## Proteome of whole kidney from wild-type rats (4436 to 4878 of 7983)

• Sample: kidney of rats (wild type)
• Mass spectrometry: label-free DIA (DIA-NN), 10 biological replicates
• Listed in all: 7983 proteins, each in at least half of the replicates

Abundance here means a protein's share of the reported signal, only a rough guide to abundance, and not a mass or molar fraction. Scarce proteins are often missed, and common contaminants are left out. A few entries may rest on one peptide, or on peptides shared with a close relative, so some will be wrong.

Gene name,Abundance (ppm),Found in
Ints3,12,10/10
Raver1,12,10/10
Pole3,12,10/10
Psmg2,12,10/10
Prkci,12,10/10
Ttyh2,12,10/10
Hspa14,12,10/10
Numbl,12,10/10
Hamp,12,10/10
Mboat7,12,10/10
Ptk2b,12,10/10
Arhgap29,12,10/10
Itga7,12,10/10
Ccdc127,12,10/10
Col3a1,12,10/10
Serpina6,12,10/10
Smad3,12,10/10
Ormdl2,12,10/10
Tspan6,12,10/10
SLC16A2,12,10/10
Nkiras2,12,10/10
Rbm12b,12,10/10
Zfp638,12,10/10
Oxr1,12,10/10
Ptprm,12,10/10
Mrps18b,12,10/10
Rnf14,12,10/10
Gna12,12,10/10
Sart1,12,10/10
Dvl1,12,10/10
Abhd14a,12,10/10
Zfp326,12,10/10
Cmc4,12,10/10
Arhgef28,12,10/10
Stxbp1,12,10/10
St3gal6,12,10/10
Gfm2,12,10/10
Vps26c,12,10/10
Slc4a2,12,10/10
Atrnl1,12,10/10
S100b,12,10/10
Zc3h11a,12,10/10
Kl,12,10/10
Sqstm1,12,10/10
Cggbp1,12,10/10
Smpd4,12,10/10
Ecpas,12,10/10
Cdkn2aip,12,10/10
Iws1,12,10/10
Gnao1,12,10/10
Usp46,12,10/10
P20762,12,10/10
Gtf2f1,12,10/10
Dusp23,12,10/10
Gatb,12,10/10
Parp4,12,10/10
Hectd1,12,10/10
Ralgapa2,12,10/10
Calcoco1,12,10/10
Stk38l,12,10/10
Ppie,12,10/10
Secisbp2,12,10/10
Papln,12,10/10
Clrn3,12,10/10
Surf4,12,10/10
Atp2b2,12,10/10
Cfap418,12,10/10
Cox19,12,10/10
Ldlrap1,12,10/10
Nexn,12,10/10
Bag5,12,10/10
Guf1,12,10/10
Smarca2,12,10/10
Mrpl55,12,10/10
Alox5ap,12,10/10
Otulin,12,10/10
Nck2,12,10/10
Pelo,12,10/10
Tfcp2,12,10/10
Cactin,12,10/10
Dip2c,12,10/10
Cstf2,12,10/10
Stambp,12,10/10
Jchain,12,9/10
Itprid2,12,10/10
Trappc13,12,10/10
Pik3c3,12,10/10
Sall1,12,9/10
Usp4,12,10/10
Cdk7,12,10/10
Casp8,12,10/10
Sh2d4a,11,10/10
Fryl,11,10/10
Bpnt2,11,10/10
Sumf1,11,10/10
Nbl1,11,10/10
Spns1,11,10/10
Ubl3,11,10/10
Rrm1,11,10/10
Wipi2,11,10/10
Dlg2,11,10/10
Padi2,11,10/10
Flvcr2,11,10/10
Nceh1,11,10/10
Stra6,11,10/10
Celsr2,11,10/10
Rab11fip4,11,10/10
Timm17b,11,10/10
Kti12,11,10/10
Tfb1m,11,10/10
Sash1,11,10/10
Aplf,11,10/10
Akt2,11,10/10
Rpa1,11,10/10
Gtf2f2,11,10/10
Sumf2,11,10/10
Tmem106b,11,10/10
Mif4gd,11,10/10
Pstpip2,11,10/10
Sik3,11,10/10
M0RBP7,11,10/10
Ncbp3,11,10/10
Myo9a,11,10/10
Itpk1,11,10/10
Fads2,11,10/10
Atp6ap2,11,10/10
Urm1,11,10/10
Rps6kc1,11,10/10
Aadac,11,10/10
Chchd1,11,10/10
Nrxn1,11,10/10
Nhsl3,11,10/10
Camk2g,11,10/10
Zkscan3,11,10/10
Pdcd2l,11,10/10
Rap1a,11,10/10
Rasip1,11,10/10
Gng2,11,10/10
Frmd8,11,10/10
Paqr5,11,10/10
RT1-B,11,5/10
Phkb,11,10/10
Pctp,11,10/10
Tradd,11,10/10
Prph,11,10/10
Itch,11,10/10
Il33,11,10/10
Agps,11,10/10
Ndc1,11,10/10
Map7d1,11,10/10
Map3k15,11,10/10
Pak4,11,10/10
Dbr1,11,10/10
Cdc73,11,10/10
Ank2,11,10/10
Farp2,11,10/10
Nat10,11,10/10
Ifi35,11,10/10
Clic3,11,10/10
Fam20b,11,10/10
Cog7,11,10/10
Aurkaip1,11,10/10
Yy1,11,10/10
Raph1,11,10/10
Dnajc17,11,10/10
Slc25a25,11,10/10
Gng5,11,10/10
Map2k3,11,10/10
Bltp1,11,10/10
Casp1,11,10/10
Fkbp11,11,10/10
Prom2,11,10/10
Wdr36,11,10/10
Vti1a,11,10/10
Etnk1,11,10/10
Them6,11,10/10
Ccdc43,11,10/10
Rbm15,11,10/10
Ctcf,11,10/10
Slu7,11,10/10
Trmt1,11,10/10
Rnaseh2c,11,10/10
Otud7b,11,10/10
Spart,11,10/10
Wasf3,11,10/10
Mob3b,11,10/10
Usp39,11,10/10
Slc1a1,11,10/10
Txlna,11,10/10
Borcs8,11,10/10
Zfand1,11,10/10
Kpna3,11,10/10
Mlst8,11,10/10
Dnaaf5,11,10/10
Tram1,11,10/10
Gmpr2,11,10/10
G4,11,10/10
Dnal4,11,9/10
Pde8a,11,10/10
Pcm1,11,10/10
Tbc1d2b,11,10/10
Cnot3,11,10/10
Vps33b,11,10/10
B3glct,11,10/10
Fnbp1,11,10/10
Gng10,11,10/10
A0A0G2K7N7,11,10/10
Ggcx,11,10/10
Smad2,11,10/10
Igfals,11,10/10
Ppp4r2,11,10/10
Znrf2,11,10/10
Znfx1,11,10/10
Arhgef5,11,10/10
Atp7a,11,10/10
Slain2,11,10/10
Slc25a21,11,10/10
Ppp4r1,11,10/10
Fyttd1,11,10/10
Cadm1,11,10/10
Fam120c,11,10/10
Exosc10,11,10/10
Alg11,11,10/10
Tspan9,11,10/10
Ergic2,11,10/10
Slc2a13,11,10/10
Srpk1,11,10/10
Rad21,11,10/10
Mgat3,11,10/10
Dlg3,11,10/10
Bad,11,10/10
Slc27a1,11,10/10
Enoph1,11,10/10
Gnptg,11,10/10
Myd88,11,10/10
Shc1,11,10/10
Srrm1,11,10/10
Ipo4,11,10/10
Rhbdf1,11,10/10
Pusl1,11,10/10
Col6a5,11,10/10
Ppp1r14a,11,10/10
Ag2,11,10/10
Samd9l,11,10/10
Ncam1,11,10/10
Sipa1,11,10/10
Commd1,11,10/10
Spint2,11,10/10
Nudt14,11,10/10
P3h1,11,10/10
Tubgcp3,11,10/10
Atg2b,11,10/10
Trip6,11,10/10
Gpc3,11,10/10
Pde6d,11,10/10
Wdr26,11,10/10
Tmem214,11,10/10
Cpb2,11,10/10
Acap2,11,10/10
Luc7l,11,10/10
Prkaca,11,10/10
Bag3,11,10/10
Cmtr1,10,10/10
Marf1,10,10/10
Nfyb,10,10/10
Gpr107,10,10/10
Pigg,10,10/10
Esam,10,10/10
Eloa,10,10/10
Erlin1,10,10/10
Fam172a,10,10/10
Cdc42bpa,10,10/10
Thsd7a,10,10/10
Adck5,10,10/10
Homer2,10,10/10
Aldh3b1,10,10/10
Ddr1,10,10/10
Pgs1,10,10/10
Zw10,10,10/10
Thoc1,10,10/10
Ppfia1,10,10/10
Dad1,10,10/10
Gmfg,10,10/10
Rbbp6,10,10/10
Npr3,10,10/10
Acbd3,10,10/10
Slc33a1,10,10/10
Ikbkg,10,10/10
Them4,10,10/10
Cnp,10,10/10
F8a1,10,10/10
Stx16,10,10/10
Inf2,10,10/10
Asap2,10,10/10
Stat5b,10,10/10
Ptdss1,10,10/10
Grk2,10,10/10
Acot11,10,10/10
Col4a6,10,10/10
Galnt1,10,10/10
Lig3,10,10/10
Pigr,10,10/10
Igfbp3,10,10/10
Sh3kbp1,10,10/10
Plau,10,10/10
Mertk,10,10/10
Abhd6,10,10/10
Gypc,10,10/10
Pxk,10,10/10
Rem2,10,10/10
Vps41,10,10/10
Map1b,10,10/10
Ccdc50,10,10/10
Otud6b,10,10/10
Srsf9,10,10/10
Ccnk,10,10/10
Ndel1,10,10/10
Sptlc2,10,10/10
Tmem51,10,10/10
Gpaa1,10,10/10
Dbn1,10,10/10
Eif2d,10,10/10
Ybx3,10,10/10
Tssc4,10,10/10
Armc8,10,10/10
Swi5,10,10/10
Castor1,10,10/10
Ralbp1,10,10/10
Nfic,10,10/10
Abcc6,10,10/10
Fgd4,10,10/10
Hkdc1,10,9/10
Rc3h2,10,10/10
Zmat2,10,10/10
Pomp,10,10/10
Tppp3,10,10/10
Mtss1,10,10/10
GLTP,10,10/10
Spryd7,10,10/10
Mcpt1,10,10/10
Usp19,10,10/10
Esrp2,10,10/10
Wrn,10,10/10
Wipf1,10,10/10
Pptc7,10,10/10
Fhip1b,10,10/10
Specc1,10,10/10
Casp3,10,10/10
Ccdc12,10,10/10
Kctd6,10,10/10
Fibp,10,10/10
Eml4,10,10/10
Ap5m1,10,10/10
Syvn1,10,10/10
Itpr3,10,10/10
Gnpat,10,10/10
Higd2a,10,10/10
Rsl1d1,10,10/10
Mief1,10,10/10
Agap3,10,10/10
Ncor1,10,10/10
Ctla2a,10,10/10
Exosc6,10,10/10
Mfap1a,10,10/10
Nacc1,10,10/10
Ptgfrn,10,10/10
Ndufb2,10,10/10
Ascc1,10,10/10
Selenok,10,10/10
Aldoc,10,10/10
Tk2,10,10/10
Gulp1,10,10/10
Zfp36l1,10,10/10
Ddx39a,10,10/10
Slc25a29,9.9,10/10
Evi5,9.9,10/10
Tmem150a,9.9,10/10
Pik3c2a,9.9,10/10
Inpp4b,9.9,10/10
Pdcd11,9.9,10/10
Gimap4,9.9,10/10
Psme4,9.9,10/10
Kcnj16,9.9,10/10
ENSRNOG00000069224,9.9,10/10
Tsc1,9.9,10/10
Cdk2ap1,9.9,10/10
Crlf3,9.9,10/10
Dmac1,9.9,10/10
Palmd,9.9,10/10
Magi2,9.9,10/10
Gpam,9.9,10/10
Dctn5,9.8,10/10
Wnt5a,9.8,10/10
Rpp38,9.8,10/10
Polr2m,9.8,10/10
Nemf,9.8,10/10
Arid2,9.8,10/10
Stard5,9.8,10/10
Tdrp,9.8,10/10
Ppp2r5c,9.8,10/10
Xrcc4,9.8,10/10
Ppp4r3a,9.8,10/10
Acbd6,9.8,10/10
Tbck,9.8,10/10
Apon,9.8,10/10
Tmem63a,9.8,10/10
Tbc1d5,9.8,10/10
Nop10,9.8,10/10
Sh2b1,9.8,10/10
Golph3l,9.8,10/10
Nmt2,9.8,10/10
Scamp5,9.8,10/10
Pycr2,9.7,10/10
Ak6,9.7,10/10
Spast,9.7,10/10
Timm10b,9.7,10/10
Stag1,9.7,10/10
A0A0G2JWL1,9.7,10/10
Hikeshi,9.7,10/10
Zc3hc1,9.7,10/10
Colgalt1,9.7,10/10
Scamp4,9.7,10/10
Mmgt1,9.7,10/10
Ube2b,9.7,10/10
Lrch1,9.7,10/10
Akt1s1,9.7,10/10
Zmym4,9.7,10/10
Etv6,9.6,10/10
Leo1,9.6,10/10
Zc2hc1a,9.6,10/10
Phaf1,9.6,10/10
C3h9orf78,9.6,10/10
Rnase6,9.6,10/10
Smoc1,9.6,10/10
Strbp,9.6,10/10
Tmem87b,9.6,10/10
Dpp8,9.6,10/10
Zfp787,9.6,10/10
Pkn2,9.6,10/10
Fig4,9.6,10/10
Poldip3,9.6,10/10
Pold3,9.6,10/10
Exog,9.5,10/10